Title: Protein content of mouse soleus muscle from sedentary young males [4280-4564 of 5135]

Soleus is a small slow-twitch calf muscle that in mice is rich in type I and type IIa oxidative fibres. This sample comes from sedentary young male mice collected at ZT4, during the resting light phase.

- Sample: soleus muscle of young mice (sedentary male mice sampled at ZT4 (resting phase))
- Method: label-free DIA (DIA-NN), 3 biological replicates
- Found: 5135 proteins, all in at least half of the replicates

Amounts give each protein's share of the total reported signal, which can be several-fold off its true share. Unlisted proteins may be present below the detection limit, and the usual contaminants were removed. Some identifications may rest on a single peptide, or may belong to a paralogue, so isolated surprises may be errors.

Immunoglobulin kappa variable 12-44 (Igkv12-44): 2.2 ppm; Cytochrome c oxidase assembly factor 4 homolog, mitochondrial (COA4): 2.2 ppm; Collagen alpha-1(II) chain (Col2a1): 2.2 ppm; GTP-binding protein 10 (Gtpbp10): 2.2 ppm; Golgin B1 (Golgb1): 2.2 ppm; Phosphatidylinositol-glycan-specific phospholipase D (Gpld1): 2.2 ppm; TLE family member 5 (Tle5): 2.2 ppm; 5'-3' exonuclease PLD3 (Pld3): 2.2 ppm; GDP-mannose 4,6 dehydratase (Gmds): 2.2 ppm; WD repeat-containing protein 11 (Wdr11): 2.2 ppm; Nuclear envelope phosphatase-regulatory subunit 1 (Cnep1r1): 2.2 ppm; WW domain-binding protein 11 (Wbp11): 2.2 ppm; Ribonucleoprotein PTB-binding 1 (Raver1): 2.2 ppm; Diacylglycerol kinase (Dgkz): 2.2 ppm; Multivesicular body subunit 12B (Mvb12b): 2.2 ppm; RISC-loading complex subunit TARBP2 (Tarbp2): 2.2 ppm; Peroxisomal biogenesis factor 39 (Pex39): 2.2 ppm.
Cell adhesion molecule 3 (Cadm3): 2.2 ppm; Protein angel homolog 2 (Angel2): 2.2 ppm; Tight junction protein 2 (Tjp2): 2.2 ppm; Partitioning defective 3 homolog (Pard3): 2.2 ppm; Tetraspanin-14 (Tspan14): 2.2 ppm; Ppfia1 protein (Ppfia1): 2.1 ppm; Stromal membrane-associated protein 1 (Smap1): 2.1 ppm; Phospholipid scramblase 3 (Plscr3): 2.1 ppm; Selenoprotein P (Selenop): 2.1 ppm; Phosphoribosylformylglycinamidine synthase (Pfas): 2.1 ppm; Amino acid transporter (Slc1a5): 2.1 ppm; Protein YIPF4 (Yipf4): 2.1 ppm; LYR motif-containing protein 9 (Lyrm9): 2.1 ppm; Exosome complex component MTR3 (Exosc6): 2.1 ppm; cAMP-dependent protein kinase type II-beta regulatory subunit (Prkar2b): 2.1 ppm; RNA-binding protein 12 (Rbm12): 2.1 ppm; Hyccin (Hycc1): 2.1 ppm.
Calcium release-activated calcium channel protein 1 (Orai1): 2.1 ppm; Multivesicular body subunit 12A (Mvb12a): 2.1 ppm; Lysosomal cobalamin transporter ABCD4 (Abcd4): 2.1 ppm; Ras-related protein Rab-28 (Rab28): 2.1 ppm; Receptor-type tyrosine-protein phosphatase mu (Ptprm): 2.1 ppm; Ubiquitin-conjugating enzyme E2 variant 3 (Uevld): 2.1 ppm; Signal transducer and transcription activator 6 (Stat6): 2.1 ppm; Thiamine pyrophosphokinase 1 (Tpk1): 2.1 ppm; Multifunctional procollagen lysine hydroxylase and glycosyltransferase LH3 (Plod3): 2.1 ppm; AN1-type zinc finger protein 1 (Zfand1): 2.1 ppm; Sphingomyelin phosphodiesterase 4 (Smpd4): 2.1 ppm; Sodium/potassium-transporting ATPase subunit alpha-3 (Atp1a3): 2.1 ppm; Focadhesin (Focad): 2.1 ppm; Nurim (Nrm): 2.1 ppm; SHC-transforming protein 1 (Shc1): 2.1 ppm; N-terminal kinase-like protein (Scyl1): 2.1 ppm; Tyrosine-protein kinase (Jak1): 2.1 ppm.
Rab proteins geranylgeranyltransferase component A 1 (Chm): 2.1 ppm; Cohesin subunit SA-1 (Stag1): 2.1 ppm; Up-regulator of cell proliferation (Urgcp): 2.1 ppm; Dr1-associated corepressor (Drap1): 2.1 ppm; Cleavage and polyadenylation specificity factor subunit 3 (Cpsf3): 2.1 ppm; Caspase-8 (Casp8): 2.1 ppm; Peptide deformylase, mitochondrial (Pdf): 2 ppm; Nucleoporin NUP188 (Nup188): 2 ppm; Ubiquitin conjugation factor E4 (Ube4b): 2 ppm; UDP-N-acetylglucosamine transferase subunit ALG13 (Alg13): 2 ppm; Guanine nucleotide-binding protein G(i) subunit alpha-3 (Gnai3): 2 ppm; Nuclear pore complex protein Nup107 (Nup107): 2 ppm; Ras-related protein Rab-23 (Rab23): 2 ppm; Rho guanine nucleotide exchange factor 1 (Arhgef1): 2 ppm; Myelin expression factor 2 (Myef2): 2 ppm; Elongator complex protein 4 (Elp4): 2 ppm; Telomerase protein component 1 (Tep1): 2 ppm.
Serine/threonine-protein kinase 25 (Stk25): 2 ppm; Protein N-terminal glutamine amidohydrolase (Ntaq1): 2 ppm; non-specific serine/threonine protein kinase (Trp53rka): 2 ppm; F-box only protein 3 (Fbxo3): 2 ppm; Ribosomal protein eL22-like 1 (Rpl22l1): 2 ppm; High affinity cAMP-specific and IBMX-insensitive 3',5'-cyclic phosphodiesterase 8A (Pde8a): 2 ppm; Vacuolar protein sorting-associated protein 33B (Vps33b): 2 ppm; Splicing factor 45 (Rbm17): 2 ppm; Neurochondrin (Ncdn): 2 ppm; Alpha-N-acetylglucosaminidase (Naglu): 2 ppm; Endothelin-converting enzyme 1 (Ece1): 2 ppm; Gamma-aminobutyric acid receptor-associated protein (Gabarap): 2 ppm; Bifunctional methylenetetrahydrofolate dehydrogenase/cyclohydrolase 2, mitochondrial (Mthfd2l): 2 ppm; Inactive phospholipase C-like protein 2 (Plcl2): 2 ppm; Coiled-coil domain-containing protein 91 (Ccdc91): 2 ppm; H(+)/Cl(-) exchange transporter 7 (Clcn7): 2 ppm; Dihydroorotate dehydrogenase (quinone), mitochondrial (Dhodh): 2 ppm.
Plasmalemma vesicle associated protein (Plvap): 2 ppm; CGG triplet repeat-binding protein 1 (Cggbp1): 2 ppm; Lysosomal acid phosphatase (Acp2): 2 ppm; Acetoacetyl-CoA synthetase (Aacs): 2 ppm; WD repeat-containing protein 44 (Wdr44): 2 ppm; GTPase NRas (Nras): 2 ppm; Phosphoinositide 3-kinase regulatory subunit 4 (Pik3r4): 2 ppm; SWI/SNF-related matrix-associated actin-dependent regulator of chromatin subfamily E member 1 (Smarce1): 2 ppm; THO complex subunit 2 (Thoc2): 2 ppm; E3 ubiquitin-protein ligase LRSAM1 (Lrsam1): 2 ppm; Phosphatidylinositol-3,5-bisphosphate 3-phosphatase MTMR2 (Mtmr2): 1.9 ppm; Phosphatidylinositol-3,5-bisphosphate 3-phosphatase MTMR6 (Mtmr6): 1.9 ppm; Carboxylic ester hydrolase (Ces1b): 1.9 ppm; Deoxyribonuclease-1-like 1 (Dnase1l1): 1.9 ppm; Regulator of cell cycle RGCC (Rgcc): 1.9 ppm; RUS family member 1 (Rusf1): 1.9 ppm; Probable glutathione peroxidase 8 (Gpx8): 1.9 ppm.
DNA polymerase beta (Polb): 1.9 ppm; Junction-mediating and -regulatory protein (Jmy): 1.9 ppm; Immunoglobulin kappa variable 5-39 (Igkv5-39): 1.9 ppm; Cytosolic phospholipase A2 epsilon (Pla2g4e): 1.9 ppm; Zc3hav1: 1.9 ppm; Dehydrogenase/reductase SDR family member 6 (Bdh2): 1.9 ppm; Bone marrow proteoglycan (Prg2): 1.9 ppm; Ubiquitin-conjugating enzyme E2 A (Ube2a): 1.9 ppm; tRNA methyltransferase 10 homolog C (Trmt10c): 1.9 ppm; Receptor-type tyrosine-protein phosphatase gamma (Ptprg): 1.9 ppm; Serine/threonine-protein kinase TAO1 (Taok1): 1.9 ppm; Exosome complex exonuclease RRP42 (Exosc7): 1.9 ppm; Ras GTPase-activating-like protein IQGAP2 (Iqgap2): 1.9 ppm; Mitochondrial basic amino acids transporter (Slc25a29): 1.9 ppm; A disintegrin and metallopeptidase domain 17 (Adam17): 1.9 ppm; C2 domain-containing protein 2 (C2cd2): 1.9 ppm; Gamma-aminobutyric acid receptor-associated protein-like 1 (Gabarapl1): 1.9 ppm.
Activator of 90 kDa heat shock protein ATPase homolog 2 (Ahsa2): 1.9 ppm; WD repeat-containing protein 13 (Wdr13): 1.9 ppm; Dymeclin (Dym): 1.9 ppm; Hypoxia-inducible factor 1-alpha inhibitor (Hif1an): 1.9 ppm; Nucleoporin NUP35 (Nup35): 1.9 ppm; Small integral membrane protein 12 (Smim12): 1.9 ppm; N-myc-interactor (Nmi): 1.9 ppm; Lactosylceramide alpha-2,3-sialyltransferase (St3gal5): 1.9 ppm; Mannose-binding protein A (Mbl1): 1.8 ppm; Podocan (Podn): 1.8 ppm; Protein prenyltransferase alpha subunit repeat containing 1 (Ptar1): 1.8 ppm; GRB2-associated-binding protein 1 (Gab1): 1.8 ppm; Mitochondrial inner membrane protease subunit 2 (Immp2l): 1.8 ppm; Protein O-linked-mannose beta-1,4-N-acetylglucosaminyltransferase 2 (Pomgnt2): 1.8 ppm; Pumilio homolog 3 (Pum3): 1.8 ppm; FHF complex subunit HOOK-interacting protein 1A (Fhip1a): 1.8 ppm; Tetratricopeptide repeat protein 9A (Ttc9): 1.8 ppm.
Serine/threonine-protein kinase STK11 (Stk11): 1.8 ppm; Diphthamide biosynthesis protein 3 (Dph3): 1.8 ppm; U2 small nuclear ribonucleoprotein B'' (Snrpb2): 1.8 ppm; NmrA-like family domain-containing protein 1 (Nmral1): 1.8 ppm; E3 ubiquitin-protein ligase AMFR (Amfr): 1.8 ppm; Peroxisomal biogenesis factor 3 (Pex3): 1.8 ppm; Ankyrin repeat and SOCS box protein 5 (Asb5): 1.8 ppm; YTH domain-containing family protein 1 (Ythdf1): 1.8 ppm; Transmembrane protein 245 (Tmem245): 1.8 ppm; Angio-associated migratory cell protein (Aamp): 1.8 ppm; Dipeptidyl peptidase 8 (Dpp8): 1.8 ppm; E3 ubiquitin-protein ligase TRIM32 (Trim32): 1.8 ppm; Protein deacetylase HDAC6 (Hdac6): 1.8 ppm; EMILIN-2 (Emilin2): 1.8 ppm; Vesicle transport protein GOT1B (Golt1b): 1.8 ppm; Nucleoporin Nup43 (Nup43): 1.8 ppm; SURP and G-patch domain-containing protein 2 (Sugp2): 1.8 ppm.
Beta-1,3-glucosyltransferase (B3glct): 1.8 ppm; Gamma-interferon-inducible lysosomal thiol reductase (Ifi30): 1.8 ppm; COMM domain-containing protein 1 (Commd1): 1.8 ppm; Liprin-beta-1 (Ppfibp1): 1.8 ppm; Calmodulin-regulated spectrin-associated protein 1 (Camsap1): 1.8 ppm; Caspase-12 (Casp12): 1.8 ppm; Anaphase-promoting complex subunit 4 (Anapc4): 1.8 ppm; Regulator of MON1-CCZ1 complex (Rmc1): 1.8 ppm; Huntingtin (Htt): 1.8 ppm; Constitutive coactivator of peroxisome proliferator-activated receptor gamma (Fam120b): 1.8 ppm; Stonin-2 (Ston2): 1.8 ppm; Protein argonaute-1 (Ago1): 1.8 ppm; Protein 4.2 (Epb42): 1.8 ppm; rRNA methyltransferase 1, mitochondrial (Mrm1): 1.8 ppm; Exosome complex component CSL4 (Exosc1): 1.7 ppm; Biogenesis of lysosome-related organelles complex 1 subunit 1 (Bloc1s1): 1.7 ppm; Inositol 1,4,5-trisphosphate-gated calcium channel ITPR1 (Itpr1): 1.7 ppm.
Chitinase domain-containing protein 1 (Chid1): 1.7 ppm; Asparaginyl-tRNA synthetase (Nars2): 1.7 ppm; E3 ubiquitin-protein ligase listerin (Ltn1): 1.7 ppm; Dedicator of cytokinesis protein 6 (Dock6): 1.7 ppm; Bifunctional 3'-phosphoadenosine 5'-phosphosulfate synthase 2 (Papss2): 1.7 ppm; Kinesin family member 13B (Kif13b): 1.7 ppm; Guanylate-binding protein 5 (Gbp5): 1.7 ppm; Prenylated Rab acceptor protein 1 (Rabac1): 1.7 ppm; Zinc finger protein 638 (Znf638): 1.7 ppm; Protein transport protein Sec24A (Sec24a): 1.7 ppm; Sodium-dependent phosphate transporter 2 (Slc20a2): 1.7 ppm; Liprin-beta-2 (Ppfibp2): 1.7 ppm; A-kinase anchor protein 13 (Akap13): 1.7 ppm; Transmembrane protein 242 (Tmem242): 1.7 ppm; FAD-dependent oxidoreductase domain-containing protein 1 (Foxred1): 1.7 ppm; Ribosome quality control complex subunit NEMF (Nemf): 1.7 ppm; Ubiquitin-protein ligase E3B (Ube3b): 1.7 ppm.
Amyloid-beta precursor protein (App): 1.7 ppm; Disintegrin and metalloproteinase domain-containing protein 10 (Adam10): 1.7 ppm; Serine/threonine-protein kinase SMG1 (Smg1): 1.7 ppm; Pre-mRNA-splicing factor SPF27 (Bcas2): 1.7 ppm; Protein NEDD1 (Nedd1): 1.7 ppm; Tyrosine-protein phosphatase non-receptor type 12 (Ptpn12): 1.7 ppm; Junctional adhesion molecule B (Jam2): 1.7 ppm; Serine protease HTRA1 (Htra1): 1.7 ppm; General transcription factor 3C polypeptide 4 (Gtf3c4): 1.7 ppm; Consortin (Cnst): 1.7 ppm; RNA-binding protein with multiple splicing (Rbpms): 1.7 ppm; Kinesin-like protein KIF16B (Kif16b): 1.7 ppm; Ribosomal L1 domain-containing protein 1 (Rsl1d1): 1.7 ppm; dCTP pyrophosphatase 1 (Dctpp1): 1.7 ppm; Filamin A-interacting protein 1-like (Filip1l): 1.7 ppm; Serine/threonine-protein phosphatase 2A 56 kDa regulatory subunit beta isoform (Ppp2r5b): 1.7 ppm; N-acetylmuramoyl-L-alanine amidase (Pglyrp2): 1.7 ppm.
Transcription elongation factor A protein-like 5 (Tceal5): 1.6 ppm; Coiled-coil domain-containing protein 9B (Ccdc9b): 1.6 ppm; Splicing factor 3B subunit 4 (Sf3b4): 1.6 ppm; Junctional cadherin 5-associated protein (Jcad): 1.6 ppm; Bone marrow stromal antigen 2 (Bst2): 1.6 ppm; Calcium-binding and coiled-coil domain-containing protein 1 (Calcoco1): 1.6 ppm; La-related protein 4 (Larp4): 1.6 ppm; Polyamine deacetylase HDAC10 (Hdac10): 1.6 ppm; Ubiquitin carboxyl-terminal hydrolase 39 (Usp39): 1.6 ppm; Guanine nucleotide-binding protein G(i) subunit alpha-1 (Gnai1): 1.6 ppm; Sterol-4-alpha-carboxylate 3-dehydrogenase, decarboxylating (Nsdhl): 1.6 ppm; HCLS1-binding protein 3 (Hs1bp3): 1.6 ppm; SR-related and CTD-associated factor 4 (Scaf4): 1.6 ppm; Septin-10 (Septin10): 1.6 ppm; Regulator of nonsense transcripts 2 (Upf2): 1.6 ppm; Metallothionein-1 (Mt1): 1.6 ppm; Caskin-2 (Caskin2): 1.6 ppm.
LYR motif-containing protein 1 (Lyrm1): 1.6 ppm; Pre-mRNA 3'-end-processing factor FIP1 (Fip1l1): 1.6 ppm; LETM1 domain-containing protein 1 (Letmd1): 1.6 ppm; Methionine synthase reductase (Mtrr): 1.6 ppm; Mitochondrial mRNA pseudouridine synthase Rpusd3 (Rpusd3): 1.6 ppm; Activating signal cointegrator 1 complex subunit 2 (Ascc2): 1.6 ppm; Myc target protein 1 (Myct1): 1.6 ppm; Phosphatidylinositol 4-phosphate 5-kinase type-1 alpha (Pip5k1a): 1.6 ppm; Selenocysteine-specific elongation factor (Eefsec): 1.6 ppm; Nuclear factor 1 C-type (Nfic): 1.6 ppm; Golgi phosphoprotein 3 (Golph3): 1.6 ppm; E3 ubiquitin-protein ligase HECTD3 (Hectd3): 1.6 ppm; Pleiotropic regulator 1 (Plrg1): 1.6 ppm; Tuberin (Tsc2): 1.6 ppm; General transcription factor II-I (Gtf2i): 1.6 ppm; Large ribosomal subunit protein mL42 (Mrpl42): 1.6 ppm; Glucosamine 6-phosphate N-acetyltransferase (Gnpnat1): 1.6 ppm.
Double-strand-break repair protein rad21 homolog (Rad21): 1.6 ppm; Cytochrome P450 2E1 (Cyp2e1): 1.6 ppm; Pyridoxal phosphate phosphatase PHOSPHO2 (Phospho2): 1.6 ppm; tRNA (guanine(6)-N(2))-methyltransferase THUMP3 (Thumpd3): 1.6 ppm; Diacylglycerol O-acyltransferase 1 (Dgat1): 1.6 ppm; Transmembrane protein 214 (Tmem214): 1.6 ppm; RNA polymerase II-associated protein 1 (Rpap1): 1.6 ppm; EKC/KEOPS complex subunit Lage3 (Lage3): 1.6 ppm; Ras-related protein Rab-4A (Rab4a): 1.6 ppm; Transmembrane protein 106B (Tmem106b): 1.6 ppm; ADP-ribosylation factor-binding protein GGA2 (Gga2): 1.6 ppm; Transcriptional repressor p66-beta (Gatad2b): 1.6 ppm; Dolichol-phosphate mannosyltransferase subunit 3 (Dpm3): 1.6 ppm; Aldehyde dehydrogenase family 16 member A1 (Aldh16a1): 1.5 ppm; MAGUK p55 subfamily member 7 (Mpp7): 1.5 ppm; Solute carrier family 66 member 2 (Slc66a2): 1.5 ppm; Dol-P-Man:Man(5)GlcNAc(2)-PP-Dol alpha-1,3-mannosyltransferase (Alg3): 1.5 ppm.
Dedicator of cytokinesis protein 1 (Dock1): 1.5 ppm; Survival of motor neuron-related-splicing factor 30 (Smndc1): 1.5 ppm; Doublecortin-like protein (Dclk1): 1.5 ppm; Protein SERAC1 (Serac1): 1.5 ppm; Ectonucleotide pyrophosphatase/phosphodiesterase family member 3 (Enpp3): 1.5 ppm; Serum amyloid A-4 protein (Saa4): 1.5 ppm; Somatomedin-B and thrombospondin type-1 domain-containing protein (Sbspon): 1.5 ppm; Glutathione S-transferase A3 (Gsta3): 1.5 ppm; Origin recognition complex subunit 4 (Orc4): 1.5 ppm; Cleavage stimulation factor subunit 2 (Cstf2): 1.5 ppm; Volume-regulated anion channel subunit LRRC8C (Lrrc8c): 1.5 ppm; KICSTOR complex protein kaptin (Kptn): 1.5 ppm; Selenoprotein M (Selenom): 1.5 ppm; Bridge-like lipid transfer protein family member 2 (Bltp2): 1.5 ppm; Adipose-secreted signaling protein (Adissp): 1.5 ppm; Dual specificity tyrosine-phosphorylation-regulated kinase 1B (Dyrk1b): 1.5 ppm; Transmembrane and coiled-coil domains protein 1 (Tmcc1): 1.5 ppm.
Fragile X messenger ribonucleoprotein 1 (Fmr1): 1.5 ppm; Sister chromatid cohesion protein PDS5 homolog A (Pds5a): 1.5 ppm; 4-hydroxyphenylpyruvate dioxygenase-like protein (Hpdl): 1.5 ppm; Translation initiation factor IF-3, mitochondrial (Mtif3): 1.5 ppm; Protein ecdysoneless homolog (Ecd): 1.5 ppm; Seminal vesicle secretory protein 5 (Svs5): 1.5 ppm; Acidic fibroblast growth factor intracellular-binding protein (Fibp): 1.5 ppm; Beta-arrestin-1 (Arrb1): 1.5 ppm; Endoplasmic reticulum-Golgi intermediate compartment protein 3 (Ergic3): 1.5 ppm; Thioredoxin domain-containing protein 15 (Txndc15): 1.5 ppm; DCC-interacting protein 13-beta (Appl2): 1.5 ppm; Nuclear ubiquitous casein and cyclin-dependent kinase substrate 1 (Nucks1): 1.5 ppm; RCC1 and BTB domain-containing protein 2 (Rcbtb2): 1.5 ppm.